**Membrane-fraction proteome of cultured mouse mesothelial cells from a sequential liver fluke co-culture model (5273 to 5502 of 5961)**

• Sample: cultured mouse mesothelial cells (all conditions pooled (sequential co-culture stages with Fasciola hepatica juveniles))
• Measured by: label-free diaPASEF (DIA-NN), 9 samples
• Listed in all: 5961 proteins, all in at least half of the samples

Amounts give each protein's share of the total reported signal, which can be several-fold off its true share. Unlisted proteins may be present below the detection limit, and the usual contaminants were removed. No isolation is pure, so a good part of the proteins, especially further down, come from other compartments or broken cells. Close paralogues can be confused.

rank	gene	abundance (ppm)	known location
5273	Dnase2	9.2	lysosome
5274	C1rb/C1ra	9.2	secreted and cell surface
5275	Triap1	9.2	mitochondrion
5276	Mmaa	9.2	mitochondrion and cytoplasm
5277	Fbxo3	9.2	nucleus
5278	Wdr90	9.2	cytoplasm and cytoskeleton
5279	Tmem161a	9.2	membrane
5280	Dennd2a	9.2	cytoplasm and cytoskeleton
5281	Pdrg1	9.2	cytoplasm
5282	Eda2r	9.1	membrane
5283	Med8	9.1	nucleus
5284	Zeb1	9.1	nucleus
5285	Kif20b	9.1	nucleus and cytoplasm
5286	Kbtbd2	9.1	
5287	Taf12	9.1	nucleus
5288	Katnal1/Katna1	9.1	cytoplasm and cytoskeleton
5289	Klhdc10	9.1	nucleus and cytoplasm
5290	Brat1	9.1	nucleus and cytoplasm
5291	Pmm1	9.1	cytoplasm
5292	Septin6	9	cytoplasm and cytoskeleton
5293	Ftsj1	9	cytoplasm and nucleus
5294	Mindy3	9	nucleus
5295	Cog8	9	Golgi
5296	Arhgap29	9	
5297	Smad5	9	cytoplasm and nucleus
5298	Phaf1	9	cytoplasm and preautophagosomal structure
5299	Naf1	9	cytoplasm and nucleus
5300	Crls1	9	mitochondrion
5301	Fbxl4	9	cytoplasm and nucleus
5302	Tent4b	9	nucleus and nucleolus
5303	Mcoln1	8.9	late endosome membrane and lysosome
5304	Rbpms2/Rbpms	8.9	cytoplasm and nucleus
5305	Znf654	8.9	nucleus
5306	Serac1	8.9	mitochondrion and endoplasmic reticulum
5307	Riok2	8.9	cytoplasm
5308	Arap3	8.9	cytoplasm and cell membrane
5309	Zgpat	8.8	nucleus
5310	Sik3	8.8	cytoplasm
5311	Paxip1	8.8	nucleus and chromosome
5312	Nadsyn1	8.8	
5313	Prkce	8.8	cytoplasm and cytoskeleton
5314	Rngtt	8.8	nucleus
5315	Ypel5	8.8	nucleus and cytoplasm
5316	Tbc1d24	8.8	cell membrane and cytoplasm
5317	Vps50	8.8	recycling endosome and membrane
5318	C4b	8.8	secreted and cell surface
5319	Mideas	8.7	
5320	Abcc10	8.7	cell membrane and basolateral cell membrane
5321	Mllt6	8.7	
5322	Phka2	8.7	cell membrane
5323	Fhip2b	8.7	
5324	Plekhg3	8.6	cytoplasm and cytoskeleton
5325	Ift56	8.6	cell projection and cilium
5326	Rb1	8.6	nucleus and cytoplasm
5327	Pdk4	8.6	mitochondrion
5328	Arhgap12	8.6	
5329	Ric8a	8.5	cytoplasm and cell cortex
5330	Adck1	8.5	mitochondrion
5331	Trappc6a	8.5	Golgi and endoplasmic reticulum
5332	Ldlrap1	8.5	cytoplasm
5333	Cnnm2	8.5	cell membrane
5334	Trappc2b	8.5	
5335	B3galnt2	8.5	Golgi and endoplasmic reticulum
5336	4933434E20Rik	8.5	
5337	Coa5	8.5	
5338	Dlg5	8.4	cell junction and cell membrane
5339	Cdk13	8.4	nucleus
5340	Amotl1	8.4	cell junction and tight junction
5341	Orc5	8.4	nucleus and chromosome
5342	Tsen15	8.4	nucleus and nucleolus
5343	Myl12a	8.4	
5344	Pygo2	8.4	
5345	Spata13	8.3	cytoplasm and cell projection
5346	Cep41	8.3	cytoplasm and cytoskeleton
5347	Bfar	8.3	endoplasmic reticulum
5348	Prpf18	8.3	nucleus
5349	Nhsl3	8.3	
5350	Ep400	8.3	nucleus
5351	Orc2	8.3	nucleus
5352	Dcp2	8.3	cytoplasm and p-body
5353	Ercc4	8.3	nucleus and chromosome
5354	Tnc	8.3	secreted and extracellular space
5355	Stk4	8.3	cytoplasm and nucleus
5356	Traf1	8.2	cytoplasm
5357	Trio	8.2	cytoplasm and cell projection
5358	Lrba	8.2	cell membrane and endoplasmic reticulum
5359	Nde1	8.2	cytoplasm and cytoskeleton
5360	Xylt2	8.2	Golgi and secreted
5361	Aurkb	8.2	nucleus and chromosome
5362	Smad1/Smad5	8.2	cytoplasm and nucleus
5363	Tbc1d4	8.2	cytoplasm
5364	Tkfc	8.2	
5365	Cip2a	8.2	cytoplasm and chromosome
5366	Clns1a	8.2	cytoplasm and cytosol
5367	Scaf1	8.1	nucleus
5368	Tmem131l	8.1	cell membrane and endoplasmic reticulum
5369	Lxn	8.1	cytoplasm
5370	Skt	8.1	cytoplasm and cytoskeleton
5371	Apbb2	8.1	endoplasmic reticulum and Golgi
5372	Mtmr10	8.1	
5373	Mgat4b	8.1	Golgi
5374	Casd1	8.1	Golgi
5375	Tnrc6a	8.1	cytoplasm and p-body
5376	Actg1	8.1	cytoplasm and cytoskeleton
5377	Parp4	8	cytoplasm and nucleus
5378	Mospd3	8	membrane
5379	Gpn3	8	
5380	Fech	8	mitochondrion
5381	Slc10a7	8	cell membrane and endoplasmic reticulum
5382	Tsc22d2	8	
5383	Tars3	8	cytoplasm and nucleus
5384	Sppl3	8	endoplasmic reticulum and Golgi
5385	Dop1a	8	Golgi
5386	Ccdc28a	8	
5387	Jade1	8	nucleus and chromosome
5388	Wdfy3	8	nucleus and cytoplasm
5389	Otulin	7.9	cytoplasm
5390	Hs1bp3	7.9	
5391	Elmo1	7.9	cytoplasm and cell membrane
5392	Slc41a3	7.9	mitochondrion
5393	Rlf	7.9	
5394	Zfyve1	7.9	Golgi and endoplasmic reticulum
5395	Csad	7.9	
5396	Pdcd7	7.9	nucleus
5397	Map3k11	7.9	cytoplasm and cytoskeleton
5398	Nhlrc2	7.9	cytoplasm and cytosol
5399	Tjap1	7.8	Golgi and cell junction
5400	Klhl7	7.8	nucleus and cytoplasm
5401	Mfap3	7.8	cell membrane
5402	Supt7l	7.8	nucleus
5403	Txlng	7.8	nucleus and cytoplasm
5404	Smad3	7.8	cytoplasm and nucleus
5405	Tmem67	7.8	cell membrane and endoplasmic reticulum
5406	Kif14	7.8	nucleus and cytoplasm
5407	Spats2	7.8	cytoplasm
5408	Tk1	7.8	cytoplasm
5409	Polr3e	7.8	nucleus
5410	Ipo8	7.8	cytoplasm and nucleus
5411	Robo1	7.8	cell membrane and cell projection
5412	Pou2f1	7.8	nucleus
5413	Fst	7.8	secreted and nucleus
5414	Lats1	7.7	cytoplasm and cytoskeleton
5415	Pik3r2	7.7	
5416	Chd8	7.7	nucleus
5417	Smurf2	7.7	nucleus and cytoplasm
5418	Helz	7.7	nucleus
5419	Phf23	7.7	nucleus and cytoplasm
5420	Edrf1	7.7	nucleus
5421	Trappc10	7.7	Golgi
5422	Map4k5	7.7	cytoplasm
5423	Txnl4b	7.7	nucleus
5424	Klc4	7.6	cytoplasm and cytoskeleton
5425	Dpf3	7.6	nucleus
5426	Chst12	7.6	Golgi
5427	Nprl3	7.6	lysosome
5428	Rffl	7.6	cytoplasm and cytosol
5429	Dvl1	7.6	cell membrane and cytoplasm
5430	Ppp1r13b	7.5	cytoplasm and nucleus
5431	Prkdc	7.5	nucleus and nucleolus
5432	Tcaf1	7.5	cell membrane
5433	Abraxas2	7.5	cytoplasm and nucleus
5434	Zmiz1	7.5	nucleus and nucleoplasm
5435	Plxna2	7.5	cell membrane
5436	Map3k20	7.5	cytoplasm and nucleus
5437	Smap1	7.5	cell membrane
5438	Relch	7.5	recycling endosome and Golgi
5439	Gtf2e2	7.5	nucleus
5440	Ddias	7.5	cytoplasm and nucleus
5441	Galt	7.5	
5442	Terf2ip	7.5	nucleus and cytoplasm
5443	Lrp4	7.5	cell membrane
5444	Spry4	7.5	cytoplasm and cell projection
5445	Dhx40	7.5	
5446	Nuf2	7.5	nucleus and chromosome
5447	Sun1	7.4	nucleus and cytoplasmic vesicle
5448	Ccnd1	7.4	nucleus and cytoplasm
5449	Plekhb2	7.4	recycling endosome membrane
5450	Git2	7.4	
5451	Skap2	7.4	cytoplasm
5452	Sppl2b	7.4	cell membrane and Golgi
5453	Fsaf1	7.4	chromosome and nucleus
5454	Ggct	7.4	
5455	Gmcl1	7.4	nucleus
5456	Clstn1	7.4	postsynaptic cell membrane and endoplasmic reticulum
5457	Csgalnact2	7.4	Golgi
5458	Knstrn	7.4	nucleus and chromosome
5459	Atox1	7.4	
5460	Dennd6a	7.4	recycling endosome and cytoplasm
5461	Fam171a1	7.4	
5462	Tgfbrap1	7.3	cytoplasm and early endosome
5463	Laptm4a	7.3	endomembrane system and cell membrane
5464	Ap3s2	7.3	Golgi and cytoplasmic vesicle membrane
5465	Gmppb	7.3	cytoplasm
5466	B4galt4	7.3	Golgi and secreted
5467	Hypk	7.3	nucleus and cytoplasm
5468	Skil	7.3	
5469	Hykk	7.3	cytoplasm
5470	Eif2ak4	7.3	cytoplasm
5471	Flt1	7.3	cell membrane and endosome
5472	Klhl20	7.3	cytoplasm and perinuclear region
5473	Tab1	7.3	cytoplasm and cytosol
5474	Wdr47	7.2	cytoplasm and cytoskeleton
5475	Wdr35	7.2	cytoplasm and cytoskeleton
5476	Bloc1s5	7.2	
5477	Nfkbia	7.2	cytoplasm and nucleus
5478	Ggnbp2	7.2	cytoplasmic vesicle
5479	Telo2	7.2	cytoplasm and membrane
5480	Ptprj	7.2	cell membrane and cell projection
5481	Camkk2	7.2	nucleus and cytoplasm
5482	Oma1	7.2	mitochondrion
5483	Pclaf	7.2	nucleus and cytoplasm
5484	Stat5b	7.2	cytoplasm and nucleus
5485	Zfp644	7.2	
5486	Id3	7.2	nucleus and cytoplasm
5487	Angel2	7.2	
5488	Inpp1	7.2	
5489	Ctdp1	7.2	nucleus and cytoplasm
5490	Kcnq5	7.2	cell membrane
5491	Smg5	7.2	cytoplasm and nucleus
5492	Dgcr6	7.1	
5493	Snap47	7.1	endomembrane system and cytoplasm
5494	P4htm	7.1	endoplasmic reticulum
5495	Clec16a	7.1	endosome membrane and lysosome
5496	Rabgap1l	7.1	early endosome and Golgi
5497	Zbtb7a	7.1	nucleus
5498	Usp6nl	7	Golgi and cytoplasmic vesicle
5499	Dennd4a	7	
5500	Cyp4f37	7	
5501	Tbce	7	cytoplasm and cytoskeleton
5502	Dpy19l4	7	membrane